## Saccharomyces cerevisiae PST1, Cell wall mannoprotein PST1 [Q12355]

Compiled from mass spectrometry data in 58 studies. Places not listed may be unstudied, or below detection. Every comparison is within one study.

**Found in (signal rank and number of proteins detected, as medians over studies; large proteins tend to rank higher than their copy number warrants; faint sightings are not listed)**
colonies	#810 of 2500 (1 study)
meiotic cells	#1200 of 2600 (1 study)
cultured cells	#1400 of 3300 (49 studies, middle half 980 to 1800)

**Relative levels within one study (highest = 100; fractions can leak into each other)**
fractions of cultured cells: 50 kDa filter retentate 100, 100 kDa filter retentate 39, 30 kDa filter retentate 10
fractions of cultured cells: 12,000 g pellet 100, 24,000 g pellet 86, 1,000 g pellet 73, 6,000 g pellet 68, down to 78,000 g pellet 9

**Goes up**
tunicamycin (4 h) vs untreated [wild-type Saccharomyces cerevisiae cells grown in SCD medium]: 8.5× (n=4)
tunicamycin (2 h) vs untreated [wild-type Saccharomyces cerevisiae cells grown in SCD medium]: 2.1× (n=4)
rpn4 deletion vs wild type, both untreated [wild-type Saccharomyces cerevisiae cells grown in SCD medium]: 2× (n=4)
tunicamycin (4 h) vs untreated, in rpn4 deletion cells [wild-type Saccharomyces cerevisiae cells grown in SCD medium]: 6.4× (n=4)
heat stress 37 °C for 30 min vs 25 °C, both with bortezomib [Saccharomyces cerevisiae cells in culture, treated with bortezomib]: 2.8× (n=3)
ups1Δ vs wild type [Saccharomyces cerevisiae cells grown in synthetic complete glucose medium]: 1.6× (n=4)
37 °C for 60 min vs 25 °C, wild type [Saccharomyces cerevisiae cells]: 6.2× (n=3)
37 °C for 60 min vs 25 °C, Hsf1-depleted Msn2/4-deleted cells [Saccharomyces cerevisiae cells]: 3.7× (n=3)
desiccated and rehydrated soluble fraction vs total lysate [clarified lysate of Saccharomyces cerevisiae BY4742 cells from log-phase culture]: 2.3× (n=3)
8 mM DTT (2 h) vs untreated [whole-cell homogenate of Saccharomyces cerevisiae (strain SSY122) cells grown in SCD medium]: 3.7× (n=3)
2 ug/ml tunicamycin (3 h) vs untreated [whole-cell homogenate of Saccharomyces cerevisiae (strain SSY122) cells grown in SCD medium]: 9.5× (n=3)
ethanol vs glucose as carbon source, wild type [Saccharomyces cerevisiae cells]: 1.8× (n=4)
PSD1 overexpression import stress vs no stress [whole-cell lysates of W303 yeast expressing V5-Pdr3]: 1.7× (n=3)
prior heat shock vs no heat shock, 1 h glucose starvation [haploid Saccharomyces cerevisiae cells grown in SCD medium]: 2× (n=4)
37 °C vs 23 °C in wild type [mitochondria isolated from Saccharomyces cerevisiae YPH499 cells]: 2× (n=4)

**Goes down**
whi2 deletion vs wild type [Saccharomyces cerevisiae P1 strain colonies grown 4 days on GMA medium]: 2.9× (n=3)
psr1 psr2 double deletion vs wild type [Saccharomyces cerevisiae P1 strain colonies grown 4 days on GMA medium]: 3.8× (n=3)
two-compartment scale-down system with glucose gradients vs single well-mixed chemostat [glucose-limited chemostat cultures of Saccharomyces cerevisiae CEN.PK113-7D]: 2.1× (n=18)
Zeocin vs untreated, in wild-type cells [whole-cell extract of alpha-factor G1-arrested Saccharomyces cerevisiae cells]: 2.6× (n=3)
Zeocin vs untreated, in arp8 deletion cells [whole-cell extract of alpha-factor G1-arrested Saccharomyces cerevisiae cells]: 2.5× (n=3)
Zeocin vs untreated, in nhp6a nhp6b double deletion cells [whole-cell extract of alpha-factor G1-arrested Saccharomyces cerevisiae cells]: 1.6× (n=3)
Hsf1 depletion with Msn2/Msn4 deletion vs control strain, at 37 °C for 30 min [Saccharomyces cerevisiae anchor-away strain cells]: 2× (n=3)
2 h recovery vs YPE growth, wild type [Saccharomyces cerevisiae cells]: 1.9× (n=3)
PAN3 deletion vs wild type [Saccharomyces cerevisiae cells]: 1.6× (n=4)
pho81 deletion vs wild type, both under phosphate starvation [Saccharomyces cerevisiae W303-derived yeast cells]: 2.4× (n=3)
atg13 pho81 double deletion vs wild type, both under phosphate starvation [Saccharomyces cerevisiae W303-derived yeast cells]: 3.2× (n=3)
atg13 deletion vs wild type, both under nitrogen starvation [Saccharomyces cerevisiae W303-derived yeast cells]: 1.9× (n=3)
atg13 pho81 double deletion vs wild type, both under nitrogen starvation [Saccharomyces cerevisiae W303-derived yeast cells]: 1.7× (n=3)
glucose starvation in SC medium for 20 h vs exponential growth in glucose medium [haploid Saccharomyces cerevisiae cells grown in SCD medium]: 4× (n=4)

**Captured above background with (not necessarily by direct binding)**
eGFP-Atg8 pull-down (wild-type Ede1) vs untagged control [anti-GFP pull-downs from rapamycin-treated Saccharomyces cerevisiae cells]: 2.9× (n=4)